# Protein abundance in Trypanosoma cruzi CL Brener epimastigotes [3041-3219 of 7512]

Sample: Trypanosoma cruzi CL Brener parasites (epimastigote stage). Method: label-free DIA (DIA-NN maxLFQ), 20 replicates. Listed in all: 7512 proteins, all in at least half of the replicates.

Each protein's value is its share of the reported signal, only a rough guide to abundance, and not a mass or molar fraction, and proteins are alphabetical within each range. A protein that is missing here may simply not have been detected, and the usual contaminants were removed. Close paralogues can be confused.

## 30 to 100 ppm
- Tc00.1047053444777.29 (Intraflagellar transport protein IFT88, putative) [Q4CNV7]
- Tc00.1047053503525.30 (Saposin B-type domain-containing protein) [Q4CWS6]
- Tc00.1047053503579.100 (Cytosolic Fe-S cluster assembly factor NUBP2 homolog) [Q4DDF9]
- Tc00.1047053504017.79 (Glycyl-tRNA synthetase, putative) [Q4D0Z5]
- Tc00.1047053504055.20 (Transmembrane protein) [Q4DDS6]
- Tc00.1047053504071.90 (UDP-N-acetylglucosamine transferase subunit ALG14) [Q4D751]
- Tc00.1047053504105.120 (Epsin) [Q4DZA0]
- Tc00.1047053504147.260 (SET domain-containing protein) [Q4DZM0]
- Tc00.1047053504149.90 (Uncharacterized protein) [Q4DUQ4]
- Tc00.1047053504427.50 (Association with the SNF1 complex (ASC) domain-containing protein) [Q4DYN9]
- Tc00.1047053504625.10 (Trans-splicing factor, putative) [Q4D684]
- Tc00.1047053505073.10 (Uncharacterized protein) [Q4CV90]
- Tc00.1047053505193.10 (Serine/threonine-protein phosphatase) [Q4DDC3]
- Tc00.1047053505647.20 (Uncharacterized protein) [Q4CQG5]
- Tc00.1047053506129.89 (Transmembrane protein) [Q4DFT3]
- Tc00.1047053506203.60 (Transmembrane protein) [Q4DN09]
- Tc00.1047053506219.40 (Short-chain dehydrogenase) [Q4CR34]
- Tc00.1047053506227.210 (DUF4200 domain-containing protein) [Q4DSU8]
- Tc00.1047053506357.140 (Periodic tryptophan protein 2, putative) [Q4DY14]
- Tc00.1047053506503.30 (Vacuolar protein-sorting-associated protein 36) [Q4DRE4]
- Tc00.1047053506591.69 (Uncharacterized protein) [Q4D7U6]
- Tc00.1047053506621.60 (Acyl-CoA binding protein, putative) [Q4D6V1]
- Tc00.1047053506733.90 (Uncharacterized protein) [Q4DIH3]
- Tc00.1047053506755.240 (Uncharacterized protein) [Q4DWJ2]
- Tc00.1047053506843.40 (Retrotransposon hot spot (RHS) protein, putative) [Q4DKM0]
- Tc00.1047053506859.130 (Uncharacterized protein) [Q4DVG2]
- Tc00.1047053506865.60 (Uncharacterized protein) [Q4D5Q1]
- Tc00.1047053506925.480 (Ribokinase) [Q4E4K4]
- Tc00.1047053506941.150 (sphinganine-1-phosphate aldolase) [Q4DXI1]
- Tc00.1047053507011.210 (Cap-specific mRNA (nucleoside-2'-O-)-methyltransferase) [Q4DU96]
- Tc00.1047053507021.100 (AAA+ ATPase domain-containing protein) [Q4DB43]
- Tc00.1047053507143.20 (Sperm microtubule inner protein 1 C-terminal domain-containing protein) [Q4DD26]
- Tc00.1047053507515.100 (Uncharacterized protein) [Q4DJ77]
- Tc00.1047053507603.50 (Small ribosomal subunit protein mS29) [Q4DW24]
- Tc00.1047053507641.170 (CCAAT-binding factor domain-containing protein) [Q4DYQ8]
- Tc00.1047053507641.40 (Uncharacterized protein) [Q4DYS3]
- Tc00.1047053507669.220 (J domain-containing protein) [Q4DRU9]
- Tc00.1047053508153.380 (Uncharacterized protein) [Q4E652]
- Tc00.1047053508177.64 (Uncharacterized protein) [Q4DF42]
- Tc00.1047053508277.190 (RING-type domain-containing protein) [Q4E0X7]
- Tc00.1047053508625.160 (Pumilio/PUF RNA binding protein 1, putative) [Q4DBR0]
- Tc00.1047053508659.50 (non-specific serine/threonine protein kinase) [Q4CTJ8]
- Tc00.1047053508857.80 (mRNA 5'-phosphatase) [Q4DLM2]
- Tc00.1047053508901.20 (RNA-binding protein 4, putative) [Q4CP37]
- Tc00.1047053508911.10 (Uncharacterized protein) [Q4D889]
- Tc00.1047053508973.60 (Uncharacterized protein) [Q4DBF6]
- Tc00.1047053509007.20 (SPRY domain-containing protein) [Q4DSM6]
- Tc00.1047053509107.9 (Nodulin-like domain-containing protein) [Q4CLQ7]
- Tc00.1047053509611.20 (Peptidyl-prolyl cis-trans isomerase) [Q4DKA4]
- Tc00.1047053509663.44 (Trafficking protein particle complex subunit 11 domain-containing protein) [Q4DE16]
- Tc00.1047053509791.50 (Hook complex protein, conserved) [Q4DNJ1]
- Tc00.1047053509793.20 (Kinetoplast DNA-associated protein) [Q4CY63]
- Tc00.1047053509799.10 (AP complex subunit beta) [Q4DIK0]
- Tc00.1047053509857.10 (Swiss Army Knife RNA repair protein HAD domain-containing protein) [Q4D2J8]
- Tc00.1047053509937.30 (Phosphatidyl serine synthase, putative) [Q4DSR1]
- Tc00.1047053510089.200 (JAB1/MPN/MOV34 metalloenzyme domain-containing protein) [Q4DQZ2]
- Tc00.1047053510101.30 (60S ribosomal protein L28, putative) [Q4E3Q5]
- Tc00.1047053510105.70 (Chromatin binding protein) [Q4DZU6]
- Tc00.1047053510183.20 (Dipeptidyl-peptidase 8-like serine peptidase, putative) [Q4CX66]
- Tc00.1047053510187.120 (Transmembrane protein) [Q4E4D9]
- Tc00.1047053510241.120 (Peptide deformylase) [Q4DD44]
- Tc00.1047053510295.50 (Mitogen-activated protein kinase) [Q4CZ09]
- Tc00.1047053510311.160 (Uncharacterized protein) [Q4DTE7]
- Tc00.1047053510347.50 (J domain-containing protein) [Q4D057]
- Tc00.1047053510603.40 (AB hydrolase-1 domain-containing protein) [Q4DM00]
- Tc00.1047053510747.90 (Uncharacterized protein) [Q4DLF3]
- Tc00.1047053510769.130 (Kinesin, putative) [Q4DST3]
- Tc00.1047053511167.119 (DUF2779 domain-containing protein) [Q4DHC6]
- Tc00.1047053511211.49 (MsrB domain-containing protein) [Q4DTP1]
- Tc00.1047053511215.70 (Kinesin, putative) [Q4DIG0]
- Tc00.1047053511277.500 (Dephospho-CoA kinase) [Q4E5E3]
- Tc00.1047053511283.100 (Uncharacterized protein) [Q4E2V1]
- Tc00.1047053511287.20 (MORN repeat-containing protein 3) [Q4DJ11]
- Tc00.1047053511383.60 (Uncharacterized protein) [Q4D8I6]
- Tc00.1047053511525.20 (RING-type E3 ubiquitin transferase) [Q4CRH5]
- Tc00.1047053511559.20 (Metal-dependent protein hydrolase) [Q4CZB7]
- Tc00.1047053511577.140 (Uncharacterized protein) [Q4DM21]
- Tc00.1047053511661.20 (Uncharacterized protein) [Q4DIS1]
- Tc00.1047053511713.20 (DUF4200 domain-containing protein) [Q4CT30]
- Tc00.1047053511727.14 (Uncharacterized protein) [Q4DY56]
- Tc00.1047053511735.20 (Uncharacterized protein) [Q4CUR0]
- Tc00.1047053511735.50 (39S ribosomal protein L28) [Q4CUQ6]
- Tc00.1047053511751.120 (Aldehyde dehydrogenase) [Q4DVV3]
- Tc00.1047053511807.260 (DUF7883 domain-containing protein) [Q4E1B9]
- Tc00.1047053511825.210 (Dephospho-CoA kinase, putative) [Q4DQ34]

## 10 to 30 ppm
- LSM4 (U6 snRNA-associated Sm-like protein LSm4) [Q4CT67]
- Tc00.1047053399033.19 (Kinetoplast polyadenylation/uridylation factor 1) [Q4CMA7]
- Tc00.1047053407477.20 (inosine/xanthosine triphosphatase) [Q4CSY5]
- Tc00.1047053420369.40 (Uncharacterized protein) [Q4CVC3]
- Tc00.1047053503487.20 (Uncharacterized protein) [Q4CYM2]
- Tc00.1047053503579.50 (Importin N-terminal domain-containing protein) [Q4DDG4]
- Tc00.1047053503635.50 (Sperm-tail PG-rich repeat) [Q4D2S1]
- Tc00.1047053503713.10 (Histone chaperone ASF1B) [Q4CQS3]
- Tc00.1047053503767.10 (Trans-sialidase, putative) [Q4CRS4]
- Tc00.1047053503799.10 (DNA repair protein RAD50) [Q4CMJ1]
- Tc00.1047053503809.20 (Peroxisome assembly protein, putative) [Q4DK17]
- Tc00.1047053503939.70 (Uncharacterized protein) [Q4DLK6]
- Tc00.1047053503983.20 (Dihydroxyacetone kinase 1-like, putative) [Q4CN40]
- Tc00.1047053504071.80 (Nuclear cap-binding protein subunit 2) [Q4D752]
- Tc00.1047053504113.30 (RRM domain-containing protein) [Q4CQI8]
- Tc00.1047053504129.30 (Manganese/iron superoxide dismutase C-terminal domain-containing protein) [Q4CSF0]
- Tc00.1047053504131.140 (URB1 C-terminal domain-containing protein) [Q4DMB9]
- Tc00.1047053504229.4 (Retrotransposon hot spot (RHS) protein, putative) [Q4DCW7]
- Tc00.1047053504427.130 (5'-3' exonuclease XRNC, putative) [Q4DYN0]
- Tc00.1047053504427.64 (Uncharacterized protein) [Q4DYN7]
- Tc00.1047053504431.40 (Uncharacterized protein) [Q4D716]
- Tc00.1047053504883.30 (Pre-rRNA-processing protein Ipi1 N-terminal domain-containing protein) [Q4D6L7]
- Tc00.1047053506195.250 (Guanine nucleotide-binding protein subunit beta-like protein) [Q4DXK1]
- Tc00.1047053506227.220 (Uncharacterized protein) [Q4DSU7]
- Tc00.1047053506331.130 (Trans-sialidase, putative) [Q4DV16]
- Tc00.1047053506363.100 (Uncharacterized protein) [Q4DAH9]
- Tc00.1047053506475.130 (Uncharacterized protein) [Q4DS37]
- Tc00.1047053506477.10 (Cytochrome c oxidase assembly factor, putative) [Q4D5R4]
- Tc00.1047053506559.290 (Uncharacterized protein) [Q4E5A1]
- Tc00.1047053506619.10 (fructose-bisphosphatase) [Q4DE25]
- Tc00.1047053506685.30 (dTMP kinase) [Q4D1A0]
- Tc00.1047053506743.120 (tRNA carboxymethyluridine synthase) [Q4DPP3]
- Tc00.1047053506773.20 (RNA-binding protein) [Q4DQG1]
- Tc00.1047053506797.60 (Uncharacterized protein) [Q4DA09]
- Tc00.1047053506857.60 (Peptidyl-prolyl cis-trans isomerase) [Q4D9J4]
- Tc00.1047053506863.80 (Serine/threonine protein phosphatase, putative) [Q4D740]
- Tc00.1047053507053.30 (UFSP1/2/DUB catalytic domain-containing protein) [Q4DTK2]
- Tc00.1047053507083.109 (N-terminal region of Chorein, a TM vesicle-mediated sorter family protein) [Q4DPM2]
- Tc00.1047053507515.90 (Regulator of chromosome condensation) [Q4DJ78]
- Tc00.1047053507619.10 (Hemagluttinin family protein) [Q4CN23]
- Tc00.1047053507641.120 (ATP-dependent RNA helicase) [Q4DYR3]
- Tc00.1047053507641.140 (Probable eukaryotic initiation factor 4A) [Q4DYR1]
- Tc00.1047053507711.50 (Small ribosomal subunit protein mS41) [Q4DZS3]
- Tc00.1047053507715.70 (BEACH domain-containing protein) [Q4DEC1]
- Tc00.1047053507811.30 (Probable eukaryotic initiation factor 4A) [Q4DDP2]
- Tc00.1047053507993.160 (Amine oxidase domain-containing protein) [Q4E1W2]
- Tc00.1047053508129.9 (Adenosine monophosphate deaminase, putative) [Q4CLX2]
- Tc00.1047053508175.280 (Tetratricopeptide repeat) [Q4E2W9]
- Tc00.1047053508193.60 (Hexosyltransferase) [Q4D0U0]
- Tc00.1047053508207.135 (Protein pelota homolog) [Q4DVM1]
- Tc00.1047053508303.50 (AAA+ ATPase domain-containing protein) [Q4DDZ4]
- Tc00.1047053508387.40 (Uncharacterized protein) [Q4DQ95]
- Tc00.1047053508461.340 (Chromosome passenger complex (CPC) protein INCENP N terminal) [Q4E4S6]
- Tc00.1047053508727.18 (Centrin, putative) [Q4CWI2]
- Tc00.1047053508827.10 (Membrane-bound acid phosphatase, putative) [Q4DK47]
- Tc00.1047053508857.40 (UDP-glucoronosyl and UDP-glucosyl transferase, putative) [Q4DLM6]
- Tc00.1047053508917.40 (Cilia- and flagella-associated protein 206) [Q4D1J0]
- Tc00.1047053508929.20 (Hexosyltransferase) [Q4CNK8]
- Tc00.1047053509099.160 (Dpy-30 motif containing protein) [Q4DNX0]
- Tc00.1047053509103.20 (Tubulin--tyrosine ligase) [Q4CV57]
- Tc00.1047053509179.210 (Rab-GAP TBC domain-containing protein) [Q4DPY5]
- Tc00.1047053509437.60 (MGT2 magnesium transporter) [Q4DV90]
- Tc00.1047053509645.10 (Uncharacterized protein) [Q4CRJ8]
- Tc00.1047053509715.90 (UDP-glucose 6-dehydrogenase) [Q4DGE7]
- Tc00.1047053510101.270 (START domain-containing protein) [Q4E3N4]
- Tc00.1047053510105.220 (Transportin2-like protein) [Q4DZT2]
- Tc00.1047053510131.90 (UmuC domain-containing protein) [Q4D5H7]
- Tc00.1047053510155.120 (NEDD8-activating enzyme E1 catalytic subunit) [Q4E0G2]
- Tc00.1047053510323.20 (Uncharacterized protein) [Q4D9C0]
- Tc00.1047053510421.140 (STim1) [Q4DXR7]
- Tc00.1047053510529.10 (Uncharacterized protein) [Q4CW82]
- Tc00.1047053510533.150 (Right handed beta helix domain-containing protein) [Q4DX00]
- Tc00.1047053510609.50 (Nuclear receptor binding factor, putative) [Q4DJM7]
- Tc00.1047053510611.50 (Leucine-rich repeat protein (LRRP)) [Q4D8E0]
- Tc00.1047053510647.60 (Small GTP-binding protein, putative) [Q4CTS4]
- Tc00.1047053510659.210 (Chaperone DnaJ protein, putative) [Q4DVP6]
- Tc00.1047053510729.40 (Histidine phosphatase superfamily (Branch 1)) [Q4DWY1]
- Tc00.1047053510797.39 (Uncharacterized protein) [Q4CYI0]
- Tc00.1047053510861.60 (Vacuolar membrane-associated protein Iml1 N-terminal domain-containing protein) [Q4DPH5]
- Tc00.1047053510939.9 (RNA uridylyltransferase) [Q4CTP7]
- Tc00.1047053511143.30 (Uncharacterized protein) [Q4CR30]
- Tc00.1047053511283.200 (Hsp70 protein) [Q4E2T9]
- Tc00.1047053511283.90 (Glycylpeptide N-tetradecanoyltransferase) [Q4E2V2]
- Tc00.1047053511295.10 (peptidylprolyl isomerase) [Q4D7S2]
- Tc00.1047053511309.70 (UDP-GlcNAc:polypeptide N-acetylglucosaminyltransferase) [Q4D8H6]
- Tc00.1047053511421.110 (Protein-serine/threonine kinase) [Q4DWQ3]
- Tc00.1047053511517.30 (ADF-H domain-containing protein) [Q4DMU9]
- Tc00.1047053511519.9 (Uncharacterized protein) [Q4CLR4]
- Tc00.1047053511633.50 (Uncharacterized protein) [Q4D5B0]
- Tc00.1047053511635.50 (Uncharacterized protein) [Q4CTD4]
- Tc00.1047053511711.50 (Cytidyltransferase-like domain-containing protein) [Q4D5T1]
- Tc00.1047053511755.40 (Leucine-rich repeat protein (LRRP)) [Q4DJ51]
- Tc00.1047053511803.50 (Uncharacterized protein) [Q4D014]
- Tc00.1047053511809.70 (DNA primase) [Q4DH01]